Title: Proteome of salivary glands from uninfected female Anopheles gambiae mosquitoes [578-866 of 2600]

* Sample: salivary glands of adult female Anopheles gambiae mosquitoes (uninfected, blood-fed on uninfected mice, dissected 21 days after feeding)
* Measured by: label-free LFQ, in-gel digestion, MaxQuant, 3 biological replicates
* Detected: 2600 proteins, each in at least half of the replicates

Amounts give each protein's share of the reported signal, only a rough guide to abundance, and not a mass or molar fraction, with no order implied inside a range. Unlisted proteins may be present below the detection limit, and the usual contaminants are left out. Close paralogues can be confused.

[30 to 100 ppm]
* AGAP000023 unspecified product [AGAP000023-PA]
* AGAP000173 unspecified product [AGAP000173-PA]
* AGAP000180 phosphoribosylaminoimidazole carboxylase [AGAP000180-PA]
* AGAP000220 xylulokinase [AGAP000220-PA]
* AGAP000252 oligopeptidase A [AGAP000252-PA]
* AGAP000255 unspecified product [AGAP000255-PB]
* AGAP000295 unspecified product [AGAP000295-PA]
* AGAP000321 unspecified product [AGAP000321-PB]
* AGAP000325 lysyl-tRNA synthetase, class II [AGAP000325-PA]
* AGAP000378 programmed cell death protein 4 [AGAP000378-PA]
* AGAP000416 hydroxyacylglutathione hydrolase [AGAP000416-PB]
* AGAP000526 translation initiation factor 4B [AGAP000526-PA]
* AGAP000561 kinesin family member 5 [AGAP000561-PA]
* AGAP000577 AMP deaminase [AGAP000577-PC]
* AGAP000615 unspecified product [AGAP000615-PA]
* AGAP000672 Obg-like ATPase 1 [AGAP000672-PB]
* AGAP000698 unspecified product [AGAP000698-PA]
* AGAP000708 phosphorylase kinase alpha/beta subunit [AGAP000708-PB]
* AGAP000767 membrane-associated progesterone receptor component 2 [AGAP000767-PA]
* AGAP000776 myosin VI [AGAP000776-PA]
* AGAP000881 aldehyde dehydrogenase family 7 member A1 [AGAP000881-PA]
* AGAP000994 lysosomal Pro-X carboxypeptidase [AGAP000994-PA]
* AGAP001056 ubiquitin-conjugating enzyme E2 L3 [AGAP001056-PA]
* AGAP001211 Ras-related protein Rab-8A [AGAP001211-PA]
* AGAP001256 3-phosphoadenosine 5-phosphosulfate synthase [AGAP001256-PA]
* AGAP001273 karyopherin (importin) alpha 4 [AGAP001273-PA]
* AGAP001279 protein phosphatase 3, catalytic subunit [AGAP001279-PA]
* AGAP001315 unspecified product [AGAP001315-PE]
* AGAP001318 acetyl-CoA C-acetyltransferase [AGAP001318-PA]
* AGAP001369 unspecified product [AGAP001369-PA]
* AGAP001418 unspecified product [AGAP001418-PA]
* AGAP001423 Bifunctional purine biosynthesis protein [AGAP001423-PA]
* AGAP001613 unspecified product [AGAP001613-PA]
* AGAP001713 stearoyl-CoA desaturase (delta-9 desaturase) [AGAP001713-PD]
* AGAP001745 26S proteasome 26S non-ATPase subunit N2 [AGAP001745-PA]
* AGAP001823 V-type H+-transporting ATPase subunit G [AGAP001823-PA]
* AGAP001894 arrestin domain-containing protein 3 [AGAP001894-PA]
* AGAP001979 Class A Scavenger Receptor (SRCR domain) with Serine Protease domain. [AGAP001979-PA]
* AGAP001988 Hyp37.7-like [AGAP001988-PA]
* AGAP002015 dynein heavy chain 1, cytosolic [AGAP002015-PB]
* AGAP002063 nucleolar protein 56 [AGAP002063-PA]
* AGAP002154 myosin-light-chain kinase [AGAP002154-PB]
* AGAP002170 NADH dehydrogenase (ubiquinone) flavoprotein 2 [AGAP002170-PA]
* AGAP002171 nucleolar protein 58 [AGAP002171-PA]
* AGAP002198 glycine N-methyltransferase [AGAP002198-PA]
* AGAP002223 ATP-dependent RNA helicase DHX57 [AGAP002223-PA]
* AGAP002251 ubiquitin-conjugating enzyme E2 G1 [AGAP002251-PA]
* AGAP002289 unspecified product [AGAP002289-PA]
* AGAP002338 vacuolar protein sorting 29 [AGAP002338-PA]
* AGAP002374 heterogeneous nuclear ribonucleoprotein A1/A3 [AGAP002374-PA]
* AGAP002413 Basic leucine zipper and W2 domain-containing protein 1 [AGAP002413-PD]
* AGAP002464 secreted ferritin G subunit [AGAP002464-PA]
* AGAP002481 26S proteasome 26S non-ATPase subunit N1 [AGAP002481-PA]
* AGAP002502 translation initiation factor 4G [AGAP002502-PA]
* AGAP002509 unspecified product [AGAP002509-PA]
* AGAP002520 short-chain dehydrogenease/reductase [AGAP002520-PA]
* AGAP002521 hydroxybutyrate dehydrogenase [AGAP002521-PB]
* AGAP002619 unspecified product [AGAP002619-PA]
* AGAP002652 unspecified product [AGAP002652-PB]
* AGAP002661 delta(3,5)-Delta(2,4)-dienoyl-CoA isomerase [AGAP002661-PA]
* AGAP002752 DnaJ (Hsp40) homolog, subfamily C, member 3 [AGAP002752-PA]
* AGAP002759 Chaperonin containing TCP1 subunit 3 [AGAP002759-PA]
* AGAP002762 Chaperonin containing TCP1 subunit 7 [AGAP002762-PA]
* AGAP002812 Ras-related protein R-Ras2 [AGAP002812-PA]
* AGAP002879 cathepsin F [AGAP002879-PB]
* AGAP002969 asparaginyl-tRNA synthetase [AGAP002969-PA]
* AGAP002992 Carbonic anhydrase [AGAP002992-PA]
* AGAP003023 syntaxin-binding protein 1 [AGAP003023-PA]
* AGAP003030 Pyruvate dehydrogenase E1 component subunit alpha [AGAP003030-PA]
* AGAP003043 unspecified product [AGAP003043-PA]
* AGAP003074 mitochondrial dicarboxylate transporter (solute carrier family 25) [AGAP003074-PB]
* AGAP003165 Succinate-semialdehyde dehydrogenase I [AGAP003165-PA]
* AGAP003167 NAD(P) transhydrogenase [AGAP003167-PA]
* AGAP003179 unspecified product [AGAP003179-PA]
* AGAP003216 26S proteasome regulatory subunit T2 [AGAP003216-PA]
* AGAP003219 unspecified product [AGAP003219-PA]
* AGAP003296 LETM1 and EF-hand domain-containing protein 1, mitochondrial precursor [AGAP003296-PA]
* AGAP003313 DUF1794 domain-containing protein [AGAP003313-PA]
* AGAP003337 unspecified product [AGAP003337-PA]
* AGAP003475 leucyl aminopeptidase [AGAP003475-PB]
* AGAP003492 facilitated glucose transporter (solute carrier family 2) [AGAP003492-PD]
* AGAP003597 histone-lysine N-methyltransferase SUV39H [AGAP003597-PB]
* AGAP003623 long-chain acyl-CoA synthetase [AGAP003623-PA]
* AGAP003663 ATP-dependent RNA helicase DBP2 [AGAP003663-PA]
* AGAP003721 annexin B10B [AGAP003721-PA]
* AGAP003742 regulator of chromosome condensation [AGAP003742-PA]
* AGAP003790 annexin B9 [AGAP003790-PE]
* AGAP003792 phosphatidylinositol glycan, class B [AGAP003792-PA]
* AGAP003794 splicing factor, proline- and glutamine-rich [AGAP003794-PA]
* AGAP003809 sinuous [AGAP003809-PC]
* AGAP003919 unspecified product [AGAP003919-PA]
* AGAP003968 UMP-CMP kinase [AGAP003968-PA]
* AGAP003979 Elongator complex protein 1 [AGAP003979-PA]
* AGAP004065 hemomucin [AGAP004065-PA]
* AGAP004096 Serine/threonine-protein phosphatase 2A 56 kDa regulatory subunit epsilon [AGAP004096-PB]
* AGAP004238 Chaperonin containing TCP1 subunit 1 [AGAP004238-PA]
* AGAP004246 Receptor protein-tyrosine phosphatase 10d [AGAP004246-PC]
* AGAP004394 dipeptidyl-peptidase III [AGAP004394-PA]
* AGAP004443 glycogen synthase kinase 3 beta [AGAP004443-PB]
* AGAP004459 ubiquitin-like 1-activating enzyme E1 A [AGAP004459-PB]
* AGAP004487 SNX5 protein [AGAP004487-PA]
* AGAP004504 unspecified product [AGAP004504-PA]
* AGAP004510 Innexin inx2 [AGAP004510-PA]
* AGAP004528 unspecified product [AGAP004528-PA]
* AGAP004609 protein kinase C substrate 80K-H [AGAP004609-PA]
* AGAP004610 signal recognition particle subunit SRP54 [AGAP004610-PA]
* AGAP004625 cortactin [AGAP004625-PB]
* AGAP004654 3(2), 5-bisphosphate nucleotidase [AGAP004654-PA]
* AGAP004749 coproporphyrinogen III oxidase [AGAP004749-PB]
* AGAP004758 26S proteasome 26S non-ATPase subunit N13 [AGAP004758-PB]
* AGAP004769 Ras-related protein Rap-1b precursor [AGAP004769-PA]
* AGAP004775 Xaa-Pro dipeptidase [AGAP004775-PB]
* AGAP004824 translation initiation factor 5B [AGAP004824-PA]
* AGAP004906 Mitochondrial pyruvate carrier [AGAP004906-PA]
* AGAP004991 20S proteasome subunit beta 6 [AGAP004991-PA]
* AGAP004993 laminin subunit alpha [AGAP004993-PA]
* AGAP005003 melanotransferrin [AGAP005003-PA]
* AGAP005032 calnexin [AGAP005032-PA]
* AGAP005082 vacuolar protein sorting 13 [AGAP005082-PA]
* AGAP005110 unspecified product [AGAP005110-PA]
* AGAP005121 PRA1 family protein [AGAP005121-PB]
* AGAP005291 unspecified product [AGAP005291-PA]
* AGAP005305 unspecified product [AGAP005305-PA]
* AGAP005352 tyrosine-protein phosphatase non-receptor type 1 [AGAP005352-PA]
* AGAP005369 unspecified product [AGAP005369-PB]
* AGAP005402 coiled-coil domain-containing protein 58 [AGAP005402-PA]
* AGAP005425 Actin-binding LIM protein [AGAP005425-PA]
* AGAP005462 unspecified product [AGAP005462-PA]
* AGAP005576 aspartyl-tRNA synthetase [AGAP005576-PA]
* AGAP005609 ADP-ribosylation factor GTPase-activating protein 2/3 [AGAP005609-PA]
* AGAP005618 1,2-dihydroxy-3-keto-5-methylthiopentene dioxygenase [AGAP005618-PA]
* AGAP005723 adenine phosphoribosyltransferase [AGAP005723-PA]
* AGAP005728 puromycin-sensitive aminopeptidase [AGAP005728-PA]
* AGAP005744 leucine-rich immune protein (Coil-less) [AGAP005744-PA]
* AGAP005773 guanine nucleotide-binding protein G(o) subunit alpha [AGAP005773-PB]
* AGAP005818 nurim homolog [AGAP005818-PA]
* AGAP005981 DnaJ homolog subfamily A member 1 [AGAP005981-PA]
* AGAP006063 unspecified product [AGAP006063-PA]
* AGAP006108 unspecified product [AGAP006108-PA]
* AGAP006130 Eukaryotic translation initiation factor 3 subunit L [Q7Q5Y8]
* AGAP006220 aldehyde oxidase [AGAP006220-PA]
* AGAP006228 carboxylesterase [AGAP006228-PA]
* AGAP006339 unspecified product [AGAP006339-PA]
* AGAP006522 Copz1 protein [AGAP006522-PA]
* AGAP006576 malate/L-lactate dehydrogenase [AGAP006576-PC]
* AGAP006729 Ester hydrolase C11orf54 [AGAP006729-PA]
* AGAP006937 ubiquitin-conjugating enzyme E2 variant [AGAP006937-PC]
* AGAP006942 Importin-4 [AGAP006942-PA]
* AGAP006949 AFG3 family protein [AGAP006949-PA]
* AGAP006952 tRNA threonylcarbamoyladenosine biosynthesis protein KAE1 [AGAP006952-PA]
* AGAP006963 mitochondrial carrier homolog 1 [AGAP006963-PA]
* AGAP007006 filamin [AGAP007006-PA]
* AGAP007055 sodium-dependent dicarboxylate transporter sdcS [AGAP007055-PA]
* AGAP007138 Wurst [AGAP007138-PA]
* AGAP007172 translation initiation factor 4E [AGAP007172-PB]
* AGAP007203 DE-cadherin [AGAP007203-PA]
* AGAP007217 pre-mRNA-processing factor 19 [AGAP007217-PA]
* AGAP007309 succinate dehydrogenase (ubiquinone) iron-sulfur subunit [AGAP007309-PA]
* AGAP007349 unspecified product [AGAP007349-PA]
* AGAP007361 translocation protein SEC63 [AGAP007361-PA]
* AGAP007473 FK506-binding protein [AGAP007473-PA]
* AGAP007541 DnaJ homolog subfamily C member 2 [AGAP007541-PA]
* AGAP007575 unspecified product [AGAP007575-PA]
* AGAP007619 cytosolic nonspecific dipeptidase [AGAP007619-PA]
* AGAP007667 sugar transporter ERD6-like 4 [AGAP007667-PA]
* AGAP007742 E3 UFM1-protein ligase 1 homolog [Q7Q373]
* AGAP007791 sodium/potassium-transporting ATPase subunit beta [AGAP007791-PE]
* AGAP007809 unspecified product [AGAP007809-PA]
* AGAP007864 F-actin capping protein subunit beta [AGAP007864-PC]
* AGAP007871 mitochondrial import receptor subunit TOM40 [AGAP007871-PA]
* AGAP007891 Methionyl-tRNA synthetase [AGAP007891-PA]
* AGAP007967 Selenide, water dikinase [AGAP007967-PA]
* AGAP008000 sepiapterin reductase [AGAP008000-PA]
* AGAP008013 unspecified product [AGAP008013-PA]
* AGAP008018 cytochrome P450 [AGAP008018-PA]
* AGAP008113 unspecified product [AGAP008113-PB]
* AGAP008193 Nidogen (entactin) [AGAP008193-PA]
* AGAP008249 Chaperonin containing TCP1 subunit 5 [AGAP008249-PA]
* AGAP008305 Phosphoglucomutase [AGAP008305-PA]
* AGAP008315 dolichyl-phosphate beta-glucosyltransferase [AGAP008315-PA]
* AGAP008407 thioester-containing protein 13 [AGAP008407-PA]
* AGAP008408 unspecified product [AGAP008408-PF]
* AGAP008432 unspecified product [AGAP008432-PD]
* AGAP008440 urate oxidase [AGAP008440-PA]
* AGAP008491 oligosaccharyltransferase complex subunit epsilon [AGAP008491-PA]
* AGAP008495 bis(5-nucleosidyl)-tetraphosphatase [AGAP008495-PA]
* AGAP008501 glutaryl-CoA dehydrogenase [AGAP008501-PA]
* AGAP008604 glycyl-tRNA synthetase [AGAP008604-PB]
* AGAP008617 26S proteasome 26S non-ATPase subunit N11 [AGAP008617-PA]
* AGAP008708 protein-tyrosine phosphatase [AGAP008708-PA]
* AGAP008717 hydroxymethylglutaryl-CoA lyase [AGAP008717-PA]
* AGAP008770 unspecified product [AGAP008770-PA]
* AGAP008838 minor histocompatibility antigen H13 [AGAP008838-PA]
* AGAP008842 aquaporin [AGAP008842-PA]
* AGAP008907 carnitine O-palmitoyltransferase 2 [AGAP008907-PA]
* AGAP008908 actin-related protein 2/3 complex subunit 1A [AGAP008908-PA]
* AGAP008909 unspecified product [AGAP008909-PA]
* AGAP008952 lupus La protein [AGAP008952-PA]
* AGAP009012 ubiquitin-like modifier-activating enzyme 5 [AGAP009012-PA]
* AGAP009059 Glia maturation factor beta [AGAP009059-PA]
* AGAP009105 Serine/threonine-protein phosphatase 2A 65 kDa regulatory subunit A beta isoform isoform c [AGAP009105-PA]
* AGAP009135 ATP-dependent RNA helicase DDX6/DHH1 [AGAP009135-PA]
* AGAP009173 fructose-1,6-biphosphatase [AGAP009173-PA]
* AGAP009200 collagen type IV alpha [AGAP009200-PA]
* AGAP009255 Sorting nexin-2 [AGAP009255-PA]
* AGAP009310 peptide chain release factor subunit 3 [AGAP009310-PA]
* AGAP009336 unspecified product [AGAP009336-PA]
* AGAP009447 S-adenosylmethionine synthetase [AGAP009447-PJ]
* AGAP009505 Chaperonin containing TCP1 subunit 4 [AGAP009505-PA]
* AGAP009537 cytochrome c [AGAP009537-PA]
* AGAP009624 CTP synthase [AGAP009624-PA]
* AGAP009670 serine protease inhibitor (serpin) 4 [AGAP009670-PC]
* AGAP009672 unspecified product [AGAP009672-PA]
* AGAP009694 Chaperonin containing TCP1 subunit 2 [AGAP009694-PA]
* AGAP009701 Alanyl-tRNA synthetase [AGAP009701-PA]
* AGAP009742 splicing factor, arginine/serine-rich 2 [AGAP009742-PA]
* AGAP009798 protein kinase, cGMP-dependent [AGAP009798-PA]
* AGAP009840 USO1 vesicle docking protein homolog [AGAP009840-PA]
* AGAP009866 dolichol-phosphate mannosyltransferase [AGAP009866-PA]
* AGAP009921 importin subunit beta-1 [AGAP009921-PB]
* AGAP009945 dihydrodiol dehydrogenase / D-xylose 1-dehydrogenase (NADP) [AGAP009945-PA]
* AGAP009949 Oxidoreductase GLYR1 homolog [AGAP009949-PB]
* AGAP010010 oligosaccharyltransferase complex subunit gamma [AGAP010010-PA]
* AGAP010139 GMP synthase (glutamine-hydrolysing) [AGAP010139-PD]
* AGAP010147 myosin heavy chain [AGAP010147-PJ]
* AGAP010160 myosin I [AGAP010160-PA]
* AGAP010214 unspecified product [AGAP010214-PA]
* AGAP010234 microsomal triglyceride transfer protein large subunit [AGAP010234-PA]
* AGAP010253 26S proteasome alpha 6 subunit [AGAP010253-PA]
* AGAP010267 glutaminyl-tRNA synthetase [AGAP010267-PA]
* AGAP010310 eukaryotic peptide chain release factor subunit [AGAP010310-PA]
* AGAP010420 valyl-tRNA synthetase [AGAP010420-PA]
* AGAP010499 S-(hydroxymethyl)glutathione dehydrogenase [AGAP010499-PA]
* AGAP010588 Chaperonin containing TCP1 subunit 8 [AGAP010588-PA]
* AGAP010613 unspecified product [AGAP010613-PA]
* AGAP010691 TNF receptor-associated protein 1 [AGAP010691-PA]
* AGAP010894 signal recognition particle receptor subunit alpha [AGAP010894-PA]
* AGAP011133 Inosine-5-monophosphate dehydrogenase [AGAP011133-PA]
* AGAP011334 Failed axon connections protein [AGAP011334-PA]
* AGAP011352 glucosamine--fructose-6-phosphate aminotransferase (isomerizing) [AGAP011352-PA]
* AGAP011363 Ras-related protein Rab-6A [AGAP011363-PA]
* AGAP011464 unspecified product [AGAP011464-PA]
* AGAP011584 unspecified product [AGAP011584-PA]
* AGAP011685 unspecified product [AGAP011685-PA]
* AGAP011768 growth factor receptor-binding protein 2 [AGAP011768-PA]
* AGAP011834 mitochondrial trans-2-enoyl-CoA reductase [AGAP011834-PA]
* AGAP011908 unspecified product [AGAP011908-PA]
* AGAP011996 Protein RER1 [AGAP011996-PA]
* AGAP012010 unspecified product [AGAP012010-PA]
* AGAP012013 unspecified product [AGAP012013-PA]
* AGAP012045 ATP-dependent RNA helicase DDX5/DBP2 [AGAP012045-PA]
* AGAP012093 unspecified product [AGAP012093-PA]
* AGAP012134 HIV-1 Vpr-binding protein [AGAP012134-PA]
* AGAP012135 26S proteasome 26S non-ATPase subunit N8 [AGAP012135-PA]
* AGAP012154 solute carrier family 15 member 1 [AGAP012154-PA]
* AGAP012204 H/ACA ribonucleoprotein complex subunit 2 [AGAP012204-PA]
* AGAP012249 ATP-binding cassette transporter (ABC transporter) family F member 2 [AGAP012249-PA]
* AGAP012283 cysteinyl-tRNA synthetase [AGAP012283-PA]
* AGAP012308 ornithine decarboxylase [AGAP012308-PA]
* AGAP012513 Hydroxysteroid dehydrogenase-like protein 2 [AGAP012513-PA]
* AGAP012537 unspecified product [AGAP012537-PA]
* AGAP012608 20S proteasome subunit beta 7 [AGAP012608-PA]
* AGAP012666 unspecified product [AGAP012666-PA]
* AGAP012684 vesicle-fusing ATPase [AGAP012684-PA]
* AGAP012717 vesicle transport protein SEC22 [AGAP012717-PA]
* AGAP012858 unspecified product [AGAP012858-PA]
* AGAP013112 mRNA binding protein [AGAP013112-PA]
* AGAP013231 Nitrilase homolog 2 [AGAP013231-PA]
* AGAP028157 unspecified product [AGAP028157-PA]
* AGAP028491 aquaporin [AGAP028491-PA]
* AGAP028705 unspecified product [AGAP028705-PA]
* AGAP028708 Polypeptide N-acetylgalactosaminyltransferase [AGAP028708-PA]
* AGAP028730 ankyrin [AGAP028730-PB]
* AGAP029131 unspecified product [AGAP029131-PA]
* AGAP029366 unspecified product [AGAP029366-PA]
* AGAP029459 unspecified product [AGAP029459-PB]
* AGAP029545 unspecified product [AGAP029545-PA]
* AGAP029574 unspecified product [AGAP029574-PA]
* AGAP029606 unspecified product [AGAP029606-PB]
* AGAP029633 hexokinase [AGAP029633-PB]
* AGAP029644 unspecified product [AGAP029644-PA]
* AGAP029751 argonaute 2 [AGAP029751-PA]
* AGAP029897 unspecified product [AGAP029897-PA]
* AGAP029909 unspecified product [AGAP029909-PB]
* AGAP029916 AAA domain-containing protein [AGAP029916-PA]
* Ars2 Serrate RNA effector molecule homolog [Q5TUF1]
* eIF3-S4 Eukaryotic translation initiation factor 3 subunit G [Q7QJV0]
* eIF3-S9 Eukaryotic translation initiation factor 3 subunit B [Q7PZY1]
* G-s-alpha-60A Guanine nucleotide-binding protein G(s) subunit alpha [Q7PD79]